== Macaca fascicularis UBA1 (E1 ubiquitin-activating enzyme) ==

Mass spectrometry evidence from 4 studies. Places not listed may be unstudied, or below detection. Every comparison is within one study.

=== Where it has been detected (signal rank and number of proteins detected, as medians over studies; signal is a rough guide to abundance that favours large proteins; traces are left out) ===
* spinal cord | no. 140 of 5200 (1 study)
* cerebral cortex | no. 160 of 5300 (1 study)
* sperm | no. 250 of 1500 (1 study)
* liver | no. 930 of 4300 (1 study)

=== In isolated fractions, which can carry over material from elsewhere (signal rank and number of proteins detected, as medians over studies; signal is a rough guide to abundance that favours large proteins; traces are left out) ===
* cerebral cortex, synaptosomes | no. 360 of 7900 (1 study)